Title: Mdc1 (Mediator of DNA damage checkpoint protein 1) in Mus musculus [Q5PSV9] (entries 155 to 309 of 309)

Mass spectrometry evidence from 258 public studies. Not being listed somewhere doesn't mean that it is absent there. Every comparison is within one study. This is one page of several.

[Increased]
• 4 weeks vs 1 week of age, in brain of C57BL/6J mice: 1.9x (n=9)
• Kras G12D induction (doxycycline 24 h) vs uninduced, in organic phase (non-RNA-bound) protein fraction (OOPS) of mouse iKras pancreatic ductal adenocarcinoma cells: 1.6x (n=8)
• wild-type Citrobacter rodentium infection vs uninfected, in intestinal epithelial cells isolated from the colon of mice: 1.8x (n=2)
• CCl4 vs olive oil control, in liver of male C57BL/6 mice: 2.2x (n=3)
• Ndufs4 knockout vs non-targeting control, in allograft tumors of mouse melanoma cells grown in C57BL/6 mice: 1.6x (n=4)
• 4F mini-oocytes (day 21) vs in vivo fully grown oocytes, in oocyte-like cells (mini-oocytes) induced in culture from mouse embryonic stem cells vs fully grown oocytes collected from ovaries of mice: 6.9x (n=3)
• 8F mini-oocytes (day 21) vs in vivo fully grown oocytes, in oocyte-like cells (mini-oocytes) induced in culture from mouse embryonic stem cells vs fully grown oocytes collected from ovaries of mice: 3.6x (n=3)
• zygotene vs leptotene spermatocytes, in sorted male germ cells from mouse testis: 2.8x (n=3)

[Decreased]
• Compound 27 Elovl1 inhibitor (7 days) vs vehicle, in membrane fraction of bone marrow cells from INR leukemic mice co-cultured with bone marrow endothelial cells: 3.5x (n=3)
• leukemia with heterozygous mutant IL7R vs control pro/pre-B cells, in sorted CD45-intermediate B220-intermediate IgM-negative pro- and pre-B cell precursors from bone marrow of mice: 1.6x (n=3)
• CD3/CD28 activation for 24 h vs non-stimulated, empty vector, in primary CD4+ T cells from mice transduced with an empty vector: 1.6x (n=4)
• CD3/CD28 activation for 48 h vs non-stimulated, empty vector, in primary CD4+ T cells from mice transduced with an empty vector: 1.7x (n=4)
• C. rodentium-attached vs non-attached cells, wild-type infection at 6 dpi, in EpCAM+ colonic epithelial cells sorted from distal colon of C57BL/6 mice: 1.6x (n=3)
• C. rodentium-attached vs non-attached cells, CRM12 infection at 6 dpi, in EpCAM+ colonic epithelial cells sorted from distal colon of C57BL/6 mice: 1.4x (n=3)
• day 3 vs day 0 of reprogramming, CYLD-deficient, in mouse embryonic fibroblasts and early iPSC colonies during reprogramming with Yamanaka factors: 1.5x (n=3)
• serum/LIF steady state vs 2iL ground state, in mouse E14Tg2a embryonic stem cells: 1.6x (n=3)
• 2iL to serum/LIF for 1 day vs 2iL, in mouse E14Tg2a embryonic stem cells: 1.8x (n=3)
• Ctu1 knockout vs control, both with 50 nM rapamycin, in mouse EPP2 pancreatic cancer cells with doxycycline-induced Cas9: 1.5x (n=5)
• Elp3 knockout vs control, both with 50 nM rapamycin, in mouse EPP2 pancreatic cancer cells with doxycycline-induced Cas9: 1.6x (n=5)
• 48 h vs 0 h, in mouse embryonic stem cell-derived gastruloids: 1.9x (n=3)
• 96 h vs 0 h, in mouse embryonic stem cell-derived gastruloids: 1.6x (n=3)
• 72 h vs 0 h, in mouse embryonic stem cell-derived gastruloids: 1.5x (n=3)
• day 4 neutrophils vs day 0 progenitors, control cells, in neutrophils differentiated from mouse Hoxb8 cells for 4 days vs mouse Hoxb8 cell-derived progenitors, before differentiation: 3.9x (n=3)
• differentiated enterocyte-like state (Wnt inhibition with IWP-2) vs crypt-like state (Wnt stimulation with CHIR99021), in mini-gut organoids grown from mouse Lgr5+ intestinal stem cells in Matrigel: 5.5x (n=3)
• differentiated (Wnt inhibition, IWP-2) vs crypt-like (Wnt stimulation, CHIR99021), in mini-gut organoids grown in Matrigel from mouse Lgr5+ intestinal stem cells: 4.8x (n=3)
• ethanol vs untreated, in wild-type cells, in mouse kidney medullary (KM) cells: 2.3x (n=3)
• NPLC0393 vs no NPLC0393, both with CCl4, in liver of male C57BL/6 mice: 2.1x (n=3)
• 450 mOsm/l medium vs 350 mOsm/l control, both at 37 °C, in quiescent primary lung fibroblasts from mice, grown to confluence in culture: 1.3x (n=2)
• Neisseria OMVs (50 µg/mL, 24 h) vs PBS, in mouse macrophages in culture: 2.1x (n=3)
• LPS (100 ng/ml, 24 h) vs untrained, in macrophages differentiated in culture from mouse Hoxb8 progenitors with M-CSF: 1.6x (n=4)
• poly(I:C) (10 µg/ml, 24 h) vs untrained, in macrophages differentiated in culture from mouse Hoxb8 progenitors with M-CSF: 1.6x (n=4)
• IgE, IL-4 and IL-33 vs untreated, in cultured primary mouse mast cells: 1.7x (n=4)
• osmotic stress (sucrose 450 mosm/L, 24 h) vs control medium, both mock transfected, in mouse embryonic fibroblast (MEF) cells: 1.5x (n=5)
• E15.5 vs E14, in neocortex lysate of CD-1 mice: 2.1x (n=3)
• valinomycin vs vehicle, in mouse NIH-3T3 fibroblasts: quantified only in DMSO control (n=3)
• postnatal day 10 vs day 5, in oocytes isolated from mouse ovaries: 1.5x (n=6)
• postnatal day 15 vs day 10, in oocytes isolated from mouse ovaries: 2.9x (n=6)
• 24 h 2D culture of primary hepatocytes vs whole liver, in primary hepatocytes isolated from liver of adult male C57BL/6NTac mice and 2D-cultured vs liver of adult male C57BL/6NTac mice: 1.8x (n=8)
• round spermatids vs late diplotene spermatocytes, in sorted male germ cells from mouse testis: 1.6x (n=3)
• imiquimod with vehicle gel vs vehicle gel only, in back skin of adult mice: 1.8x (n=6)
• 4 weeks vs 1 week of age, in spleen of C57BL/6J mice: 2x (n=10)

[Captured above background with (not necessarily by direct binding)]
• EdU pulse vs DMSO control, harvested immediately, in streptavidin pull-downs of EdU-labelled DNA-bound proteins from murine polyomavirus-infected C57 mouse embryonic fibroblasts: 33x (n=5)
• EdU pulse-chase (2 h) vs DMSO control with 2 h chase, in streptavidin pull-downs of EdU-labelled DNA-bound proteins from murine polyomavirus-infected C57 mouse embryonic fibroblasts: 27x (n=5)
• flow-sorted mitotic chromosomes vs mitotic lysate pellet, in mitotic lysate pellet of metaphase-arrested mouse E14Tg2a embryonic stem cells: 4.6x (n=3)
• Flag-SUZ12-L pull-down vs untagged Suz12 knockout, in anti-FLAG pull-downs from nuclear extracts of mouse embryonic stem cells: quantified only in SUZ12-L rescue (n=3)
• MCM2-TurboID pull-down vs control, in streptavidin pull-downs of biotinylated proteins from S-phase synchronized mouse NIH3T3 cells: quantified only in MCM2 (n=2)
• POLE3-TurboID pull-down vs control, in streptavidin pull-downs of biotinylated proteins from S-phase synchronized mouse NIH3T3 cells: quantified only in POLE3 (n=2)

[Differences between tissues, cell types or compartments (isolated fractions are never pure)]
• nuclear extract vs cytosolic fraction, in fractions of E14 mouse embryonic stem cells: 33x higher (n=2)
• RFP-positive vs reporter-negative cells, in FACS-sorted cells from mouse embryonic stem cell-derived gastruloids: 1.7x lower (n=3)
• nucleus vs whole cell input, in mouse neural stem cells: 22x higher (n=4)
• nucleus vs cytosol, in mouse neural stem cells: 26x higher (n=4)
• pDC vs cDC1, in Mus musculus: 1.5x higher (n=4)
• preCFU-E vs preMegE, both wild type, in Mus musculus: 1.6x lower (n=3)

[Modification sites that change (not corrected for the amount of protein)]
• S1017 phosphorylation (Q5PSV9): EPO vs untreated, wild-type JAK2, in mouse Ba/F3 pro-B cells expressing JAK2: quantified only in WT untreated (n=4)
• S1104 phosphorylation (Q5PSV9): 1-NM-PP1 vs DMSO pretreatment, both with 4OHT induction, in Erk1-knockout, Erk2-null mouse embryonic stem cells expressing analogue-sensitive Erk2 Q103A and inducible cRAF-ErT2: 1.4x lower (n=3)
• S1128 phosphorylation (Q5PSV9): Ybx1 shRNA knockdown vs non-targeting shRNA, in mouse Ba/F3 pro-B cells expressing JAK2 V617F: 1.9x higher (n=4)
• S1128 and/or T1132 phosphorylation (Q5PSV9): JAK2 V617F vs wild-type JAK2, both untreated, in mouse Ba/F3 pro-B cells expressing JAK2: 1.9x higher (n=4)
• S1128 and/or T1132 phosphorylation (Q5PSV9): EPO vs untreated, wild-type JAK2, in mouse Ba/F3 pro-B cells expressing JAK2: 2.5x lower (n=4)
• S1128 and/or T1132 phosphorylation (Q5PSV9): ruxolitinib and EPO vs EPO alone, wild-type JAK2, in mouse Ba/F3 pro-B cells expressing JAK2: 2.8x higher (n=4)
• S1170 and/or S1176 phosphorylation (Q5PSV9): 4OHT induction of cRAF-ErT2 (2 h) vs non-induced, both with DMSO, in Erk1-knockout, Erk2-null mouse embryonic stem cells expressing analogue-sensitive Erk2 Q103A and inducible cRAF-ErT2: 2.1x higher (n=3)
• S1170 and/or S1176 phosphorylation (Q5PSV9): 1-NM-PP1 vs DMSO pretreatment, both with 4OHT induction, in Erk1-knockout, Erk2-null mouse embryonic stem cells expressing analogue-sensitive Erk2 Q103A and inducible cRAF-ErT2: 1.6x lower (n=3)
• S1286 and/or T1290 phosphorylation (Q5PSV9): JAK2 V617F vs wild-type JAK2, both untreated, in mouse Ba/F3 pro-B cells expressing JAK2: quantified only in V617F untreated (n=4)
• S1433 phosphorylation (Q5PSV9): JAK2 V617F vs wild-type JAK2, both untreated, in mouse Ba/F3 pro-B cells expressing JAK2: 2.3x higher (n=4)
• S1443 phosphorylation (Q5PSV9): JAK2 V617F vs wild-type JAK2, both untreated, in mouse Ba/F3 pro-B cells expressing JAK2: 3.2x higher (n=4)
• S1443 phosphorylation (Q5PSV9): EPO vs untreated, wild-type JAK2, in mouse Ba/F3 pro-B cells expressing JAK2: 1.9x higher (n=4)
• S1443 phosphorylation (Q5PSV9): ruxolitinib and EPO vs EPO alone, wild-type JAK2, in mouse Ba/F3 pro-B cells expressing JAK2: 2x lower (n=4)
• S1443 phosphorylation (Q5PSV9): Ybx1 shRNA knockdown vs non-targeting shRNA, in mouse Ba/F3 pro-B cells expressing JAK2 V617F: 1.5x higher (n=4)
• S1443 phosphorylation (Q5PSV9): 72 h of epiblast-like cell induction vs untreated, in mouse embryonic stem cells (E14TG2a) differentiated towards epiblast-like cells: 2.1x higher (n=4)
• S1443 phosphorylation (Q5PSV9): cisplatin (5 µM, 4 h) vs untreated, in mouse embryonic stem cells grown in SILAC medium: 1.7x lower (n=6)
• S1443 phosphorylation (Q5PSV9): etoposide (0.5 µM, 4 h) vs untreated, in mouse embryonic stem cells grown in SILAC medium: 7x lower (n=2)
• S1454 phosphorylation (Q5PSV9): pilocarpine-induced status epilepticus vs mock treatment, both 4 h after, diazepam given to both, in hippocampus of adult male C57BL/6N mice: 1.6x lower (n=4)
• S157 phosphorylation (Q5PSV9): JAK2 V617F vs wild-type JAK2, both untreated, in mouse Ba/F3 pro-B cells expressing JAK2: 3.9x higher (n=4)
• S157 phosphorylation (Q5PSV9): 4OHT induction of cRAF-ErT2 (2 h) vs non-induced, both with DMSO, in Erk1-knockout, Erk2-null mouse embryonic stem cells expressing analogue-sensitive Erk2 Q103A and inducible cRAF-ErT2: 3x higher (n=3)
• S157 phosphorylation (Q5PSV9): 1-NM-PP1 vs DMSO pretreatment, both with 4OHT induction, in Erk1-knockout, Erk2-null mouse embryonic stem cells expressing analogue-sensitive Erk2 Q103A and inducible cRAF-ErT2: 2.3x lower (n=3)
• S160 phosphorylation (Q5PSV9): JAK2 V617F vs wild-type JAK2, both untreated, in mouse Ba/F3 pro-B cells expressing JAK2: 3.2x higher (n=4)
• S160 phosphorylation (Q5PSV9): ruxolitinib and EPO vs EPO alone, wild-type JAK2, in mouse Ba/F3 pro-B cells expressing JAK2: 2x lower (n=4)
• S160 phosphorylation (Q5PSV9): 4OHT induction of cRAF-ErT2 (2 h) vs non-induced, both with DMSO, in Erk1-knockout, Erk2-null mouse embryonic stem cells expressing analogue-sensitive Erk2 Q103A and inducible cRAF-ErT2: 1.4x higher (n=3)
• S168 phosphorylation (Q5PSV9): dexamethasone vs untreated, both insulin-stimulated, in mouse 3T3-L1 adipocytes differentiated in culture: 1.5x higher (n=4)
• S168 phosphorylation (Q5PSV9): TNF vs untreated, both insulin-stimulated, in mouse 3T3-L1 adipocytes differentiated in culture: 2x higher (n=4)
• S168 phosphorylation (Q5PSV9): dexamethasone vs untreated, both unstimulated, in mouse 3T3-L1 adipocytes differentiated in culture: 1.6x higher (n=4)
• S168 phosphorylation (Q5PSV9): TNF vs untreated, both unstimulated, in mouse 3T3-L1 adipocytes differentiated in culture: 1.9x higher (n=4)
• S168 phosphorylation (Q5PSV9): JAK2 V617F vs wild-type JAK2, both untreated, in mouse Ba/F3 pro-B cells expressing JAK2: 2.1x higher (n=4)
• S168 phosphorylation (Q5PSV9): ruxolitinib and EPO vs EPO alone, wild-type JAK2, in mouse Ba/F3 pro-B cells expressing JAK2: 1.6x higher (n=4)
• S176 phosphorylation (Q5PSV9): dexamethasone vs untreated, both insulin-stimulated, in mouse 3T3-L1 adipocytes differentiated in culture: 1.6x higher (n=4)
• S176 phosphorylation (Q5PSV9): dexamethasone vs untreated, both unstimulated, in mouse 3T3-L1 adipocytes differentiated in culture: 1.8x higher (n=4)
• S176 phosphorylation (Q5PSV9): JAK2 V617F vs wild-type JAK2, both untreated, in mouse Ba/F3 pro-B cells expressing JAK2: 1.8x higher (n=4)
• S176 phosphorylation (Q5PSV9): EPO vs untreated, wild-type JAK2, in mouse Ba/F3 pro-B cells expressing JAK2: 1.5x lower (n=4)
• S176 phosphorylation (Q5PSV9): ruxolitinib and EPO vs EPO alone, wild-type JAK2, in mouse Ba/F3 pro-B cells expressing JAK2: 2.4x higher (n=4)
• S176 phosphorylation (Q5PSV9): cisplatin (5 µM, 4 h) vs untreated, in mouse embryonic stem cells grown in SILAC medium: 6.7x higher (n=6)
• S176 phosphorylation (Q5PSV9): etoposide (0.5 µM, 4 h) vs untreated, in mouse embryonic stem cells grown in SILAC medium: 14x higher (n=2)
• S176 phosphorylation (UID96851): 1 Gy X-rays vs unirradiated, 0.5 h after irradiation, in mouse IB10 embryonic stem cells: 3.2x higher (n=6)
• S176 phosphorylation (UID96851): 1 Gy X-rays vs unirradiated, 4 h after irradiation, in mouse IB10 embryonic stem cells: 1.9x higher (n=6)
• S176 phosphorylation (UID96851): 1 Gy X-rays vs unirradiated, 0.5 h after irradiation, in Xrcc5 (Ku80) knockout cells, in Xrcc5 (Ku80) knockout mouse IB10 embryonic stem cells: 3.4x higher (n=4)
• S438 phosphorylation (Q5PSV9): 72 h of epiblast-like cell induction vs untreated, in mouse embryonic stem cells (E14TG2a) differentiated towards epiblast-like cells: quantified only in 0 min (n=4)
• S438 phosphorylation (Q5PSV9): 450 mOsm/l medium vs 350 mOsm/l control, both at 37 °C, in quiescent primary lung fibroblasts from mice, grown to confluence in culture: 1.5x lower (n=2)
• S442 phosphorylation (Q5PSV9): Ybx1 shRNA knockdown vs non-targeting shRNA, in mouse Ba/F3 pro-B cells expressing JAK2 V617F: 2.1x higher (n=4)
• S591 phosphorylation (Q5PSV9): JAK2 V617F vs wild-type JAK2, both untreated, in mouse Ba/F3 pro-B cells expressing JAK2: 23x higher (n=4)
• S591 phosphorylation (Q5PSV9): MEK inhibitor vs DMSO, in mouse Ba/F3 pro-B cells expressing JAK2 V617F: 2.3x lower (n=4)
• S591 phosphorylation (Q5PSV9): etoposide (0.5 µM, 4 h) vs untreated, in mouse embryonic stem cells grown in SILAC medium: 2x higher (n=2)
• S593 phosphorylation (Q5PSV9): MEK inhibitor vs DMSO, in mouse Ba/F3 pro-B cells expressing JAK2 V617F: 2.9x lower (n=4)
• S593 phosphorylation (Q5PSV9): cisplatin (5 µM, 4 h) vs untreated, in mouse embryonic stem cells grown in SILAC medium: 2.4x higher (n=6)
• S595 phosphorylation (Q5PSV9): ruxolitinib and EPO vs EPO alone, wild-type JAK2, in mouse Ba/F3 pro-B cells expressing JAK2: 1.6x higher (n=4)
• S595 phosphorylation (Q5PSV9): human ULK1 re-expression vs vector control, both starved in HBSS, in ULK1/ULK2 double knockout mouse embryonic fibroblasts: 1.8x higher (n=5)
• S721 phosphorylation (Q5PSV9): JAK2 V617F vs wild-type JAK2, both untreated, in mouse Ba/F3 pro-B cells expressing JAK2: 5x higher (n=4)
• S722 phosphorylation (UID96807): 1 Gy X-rays vs unirradiated, 0.5 h after irradiation, in mouse IB10 embryonic stem cells: 6.3x higher (n=6)
• S722 phosphorylation (UID96807): 1 Gy X-rays vs unirradiated, 0.5 h after irradiation, in Lig4 knockout cells, in Lig4 knockout mouse IB10 embryonic stem cells: 7.6x higher (n=4)
• S722 phosphorylation (UID96807): 1 Gy X-rays vs unirradiated, 0.5 h after irradiation, in Xrcc5 (Ku80) knockout cells, in Xrcc5 (Ku80) knockout mouse IB10 embryonic stem cells: 6.5x higher (n=4)
• S732 phosphorylation (Q5PSV9): BCNU and auranofin (2 h) vs untreated, both without insulin, in 3T3-L1 adipocytes differentiated in culture from fibroblasts: 3.3x higher (n=4)
• S732 phosphorylation (Q5PSV9): BCNU and auranofin (2 h) vs untreated, both stimulated with insulin, in 3T3-L1 adipocytes differentiated in culture from fibroblasts: 4.5x higher (n=4)
• S732 phosphorylation (Q5PSV9): JAK2 V617F vs wild-type JAK2, both untreated, in mouse Ba/F3 pro-B cells expressing JAK2: 2x higher (n=4)
• S733 phosphorylation (UID26095): 1 Gy X-rays vs unirradiated, 5 min after irradiation, in mouse IB10 embryonic stem cells: 1.7x higher (n=6)
• S733 phosphorylation (UID26095): 1 Gy X-rays vs unirradiated, 0.5 h after irradiation, in mouse IB10 embryonic stem cells: 2.3x higher (n=6)
• S733 phosphorylation (UID26095): 1 Gy X-rays vs unirradiated, 4 h after irradiation, in mouse IB10 embryonic stem cells: 1.6x higher (n=6)
• S733 phosphorylation (UID26095): 1 Gy X-rays vs unirradiated, 0.5 h after irradiation, in Xrcc5 (Ku80) knockout cells, in Xrcc5 (Ku80) knockout mouse IB10 embryonic stem cells: 2.1x higher (n=4)
• S733 phosphorylation (UID26095): 1 Gy X-rays vs unirradiated, 4 h after irradiation, in Xrcc5 (Ku80) knockout cells, in Xrcc5 (Ku80) knockout mouse IB10 embryonic stem cells: 2.1x higher (n=4)
• S800 phosphorylation (UID26101): 1 Gy X-rays vs unirradiated, 0.5 h after irradiation, in Lig4 knockout cells, in Lig4 knockout mouse IB10 embryonic stem cells: 18x higher (n=4)
• S800 phosphorylation (UID26101): 1 Gy X-rays vs unirradiated, 0.5 h after irradiation, in Xrcc5 (Ku80) knockout cells, in Xrcc5 (Ku80) knockout mouse IB10 embryonic stem cells: 6.9x higher (n=4)
• S918 phosphorylation (Q5PSV9): JAK2 V617F vs wild-type JAK2, both untreated, in mouse Ba/F3 pro-B cells expressing JAK2: 2.1x higher (n=4)
• S918 phosphorylation (Q5PSV9): etoposide (0.5 µM, 4 h) vs untreated, in mouse embryonic stem cells grown in SILAC medium: 19x higher (n=2)
• S919 phosphorylation (UID26082): 1 Gy X-rays vs unirradiated, 5 min after irradiation, in mouse IB10 embryonic stem cells: 2.9x higher (n=6)
• S919 phosphorylation (UID26082): 1 Gy X-rays vs unirradiated, 0.5 h after irradiation, in mouse IB10 embryonic stem cells: 3.6x higher (n=6)
• S919 phosphorylation (UID26082): 1 Gy X-rays vs unirradiated, 0.5 h after irradiation, in Lig4 knockout cells, in Lig4 knockout mouse IB10 embryonic stem cells: 5.6x higher (n=4)
• S919 phosphorylation (UID26082): 1 Gy X-rays vs unirradiated, 0.5 h after irradiation, in Xrcc5 (Ku80) knockout cells, in Xrcc5 (Ku80) knockout mouse IB10 embryonic stem cells: 5x higher (n=4)
• S919 phosphorylation (UID26082): 1 Gy X-rays vs unirradiated, 4 h after irradiation, in Xrcc5 (Ku80) knockout cells, in Xrcc5 (Ku80) knockout mouse IB10 embryonic stem cells: 4.3x higher (n=4)
• S929 phosphorylation (Q5PSV9): HBSS starvation (1 h) vs fed DMEM, in ULK1-re-expressing cells, in ULK1/ULK2 double knockout mouse embryonic fibroblasts: 1.6x lower (n=5)
• S929 phosphorylation (Q5PSV9): day 3 vs day 1 after plating, wild-type Erk1, in mouse NIH3T3 cell clones stably expressing human Erk1: 2.8x lower (n=3)
• S929 phosphorylation (Q5PSV9): Fgfr2 lacking exon 18 overexpression vs GFP, in mouse NMuMG mammary epithelial cells stably expressing the indicated construct: 1.7x lower (n=4)
• S976 phosphorylation (UID26096): 1 Gy X-rays vs unirradiated, 0.5 h after irradiation, in Xrcc5 (Ku80) knockout cells, in Xrcc5 (Ku80) knockout mouse IB10 embryonic stem cells: 5.4x higher (n=4)
• S977 phosphorylation (Q5PSV9): JAK2 V617F vs wild-type JAK2, both untreated, in mouse Ba/F3 pro-B cells expressing JAK2: 2.1x higher (n=4)
• S977 phosphorylation (Q5PSV9): ruxolitinib and EPO vs EPO alone, wild-type JAK2, in mouse Ba/F3 pro-B cells expressing JAK2: 2x lower (n=4)
• S978 phosphorylation (UID26097): 1 Gy X-rays vs unirradiated, 0.5 h after irradiation, in Xrcc5 (Ku80) knockout cells, in Xrcc5 (Ku80) knockout mouse IB10 embryonic stem cells: 5.6x higher (n=4)
• T1056 phosphorylation (Q5PSV9): insulin (100 nM, 10 min) vs no insulin, in dexamethasone-treated cells, in mouse 3T3-L1 adipocytes differentiated in culture: 1.6x lower (n=4)
• T1056 phosphorylation (Q5PSV9): dexamethasone vs untreated, both unstimulated, in mouse 3T3-L1 adipocytes differentiated in culture: 2x higher (n=4)
• T1056 phosphorylation (Q5PSV9): quizartinib (24 h) vs untreated, in mouse Ba/F3 cells expressing FLT3-ITD with the insertion in the juxtamembrane domain: 2.4x higher (n=4)
• T1132 phosphorylation (Q5PSV9): Ybx1 shRNA knockdown vs non-targeting shRNA, in mouse Ba/F3 pro-B cells expressing JAK2 V617F: 1.8x higher (n=4)
• T1290 phosphorylation (Q5PSV9): 4OHT induction of cRAF-ErT2 (2 h) vs non-induced, both with DMSO, in Erk1-knockout, Erk2-null mouse embryonic stem cells expressing analogue-sensitive Erk2 Q103A and inducible cRAF-ErT2: 1.3x higher (n=3)
• T1290 phosphorylation (Q5PSV9): 1-NM-PP1 vs DMSO pretreatment, both with 4OHT induction, in Erk1-knockout, Erk2-null mouse embryonic stem cells expressing analogue-sensitive Erk2 Q103A and inducible cRAF-ErT2: 1.4x lower (n=3)
• T1298 phosphorylation (Q5PSV9): HBSS starvation (1 h) vs fed DMEM, in ULK1-re-expressing cells, in ULK1/ULK2 double knockout mouse embryonic fibroblasts: 1.6x lower (n=5)
• T1480 phosphorylation (Q5PSV9): Ybx1 shRNA knockdown vs non-targeting shRNA, in mouse Ba/F3 pro-B cells expressing JAK2 V617F: 1.6x lower (n=4)
• T1480 phosphorylation (Q5PSV9): quizartinib (24 h) vs untreated, in mouse Ba/F3 cells expressing FLT3-ITD with the insertion in the juxtamembrane domain: 2.2x lower (n=4)
• T325 phosphorylation (Q5PSV9): JAK2 V617F vs wild-type JAK2, both untreated, in mouse Ba/F3 pro-B cells expressing JAK2: 2.5x higher (n=4)
• T325 phosphorylation (Q5PSV9): etoposide (0.5 µM, 4 h) vs untreated, in mouse embryonic stem cells grown in SILAC medium: 2x higher (n=2)
• T444 phosphorylation (Q5PSV9): TNF vs untreated, both insulin-stimulated, in mouse 3T3-L1 adipocytes differentiated in culture: 2.3x higher (n=4)
• T444 phosphorylation (Q5PSV9): dexamethasone vs untreated, both unstimulated, in mouse 3T3-L1 adipocytes differentiated in culture: 1.8x higher (n=4)
• T444 phosphorylation (Q5PSV9): TNF vs untreated, both unstimulated, in mouse 3T3-L1 adipocytes differentiated in culture: 2.3x higher (n=4)
• T444 phosphorylation (Q5PSV9): JAK2 V617F vs wild-type JAK2, both untreated, in mouse Ba/F3 pro-B cells expressing JAK2: 3.5x higher (n=4)
• T444 phosphorylation (Q5PSV9): cisplatin (5 µM, 4 h) vs untreated, in mouse embryonic stem cells grown in SILAC medium: 2x lower (n=6)
• T444 phosphorylation (Q5PSV9): day 3 vs day 1 after plating, Erk1 R84H, in mouse NIH3T3 cell clones stably expressing human Erk1: 3.9x higher (n=3)
• T623 phosphorylation (Q5PSV9): Ybx1 shRNA knockdown vs non-targeting shRNA, in mouse Ba/F3 pro-B cells expressing JAK2 V617F: 1.5x lower (n=4)
• T724 phosphorylation (UID204170): 1 Gy X-rays vs unirradiated, 0.5 h after irradiation, in Xrcc5 (Ku80) knockout cells, in Xrcc5 (Ku80) knockout mouse IB10 embryonic stem cells: 8x higher (n=4)
• T782 phosphorylation (Q5PSV9): TNF vs untreated, both insulin-stimulated, in mouse 3T3-L1 adipocytes differentiated in culture: 2.1x higher (n=4)
• T782 phosphorylation (Q5PSV9): Ybx1 shRNA knockdown vs non-targeting shRNA, in mouse Ba/F3 pro-B cells expressing JAK2 V617F: 1.7x lower (n=4)
• T782 phosphorylation (Q5PSV9): Fgfr2 lacking exon 18 overexpression vs GFP, in mouse NMuMG mammary epithelial cells stably expressing the indicated construct: 1.6x lower (n=4)
• T916 phosphorylation (Q5PSV9): cisplatin (5 µM, 4 h) vs untreated, in mouse embryonic stem cells grown in SILAC medium: 11x higher (n=6)
• T916 phosphorylation (Q5PSV9): etoposide (0.5 µM, 4 h) vs untreated, in mouse embryonic stem cells grown in SILAC medium: 24x higher (n=2)